PRP39-1 Pre-mRNA-processing factor 39-1, Arabidopsis thaliana [Q93ZR3]

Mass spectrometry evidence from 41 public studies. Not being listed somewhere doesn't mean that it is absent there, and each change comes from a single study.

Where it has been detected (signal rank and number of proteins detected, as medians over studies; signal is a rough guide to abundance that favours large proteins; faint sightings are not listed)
  embryo | #300 of 1900 (1 study)
  leaf epidermis | #750 of 3700 (1 study)
  seed | #1600 of 7800 (1 study)
  root | #1700 of 5700 (6 studies, 690 to 2300)
  seedling | #1500 of 4600 (13 studies, middle half 1300 to 2100)
  leaf epidermis (Arabidopsis thaliana with Fusarium graminearum) | #1400 of 3600 (1 study)
  cultured cells | #1500 of 3500 (3 studies, 1100 to 1600)
  whole plant | #1800 of 4500 (4 studies, 1300 to 2300)
  rosette | #1700 of 3800 (3 studies, 1300 to 1800)
  shoot | #2000 of 4400 (5 studies, 1500 to 3300)
  cell suspension culture | #2100 of 4800 (1 study)
  leaf | #2000 of 3100 (3 studies, 1300 to 2100)
  dry seed | #1900 of 2800 (1 study)

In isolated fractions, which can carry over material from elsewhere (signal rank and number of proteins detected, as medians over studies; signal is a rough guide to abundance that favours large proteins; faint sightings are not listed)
  leaf, membranes | #390 of 1500 (1 study)
  chloroplasts | #900 of 3700 (1 study)

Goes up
  3-day-old Arabidopsis thaliana seedlings; bpg2 mutant with heterozygous uS10c deletion vs wild type: 2.8-fold (n=3)
  seedlings of Arabidopsis thaliana Col-0; 150 mM NaCl for 2 days vs untreated, in Col-0: 1.8-fold (n=3)

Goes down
  Arabidopsis thaliana plants; carbon starvation vs control with carbon, in atg7 knockout: 1.7-fold (n=4)

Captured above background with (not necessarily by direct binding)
  formaldehyde-crosslinked seedlings of Arabidopsis thaliana, snRNA pull-downs with biotinylated antisense oligonucleotides; U1 snRNA pull-down vs lacZ control oligonucleotide: quantified only in U1 snRNA (n=3)
  streptavidin pull-downs from 10-day-old Arabidopsis thaliana seedlings; PININ-TurboID vs TurboID-YFP control: 3.3-fold (n=3)
  GFP-trap pull-downs from nuclei of Arabidopsis thaliana shoot tissue; CHR4 pull-down vs YFP alone: 7.3-fold (n=3)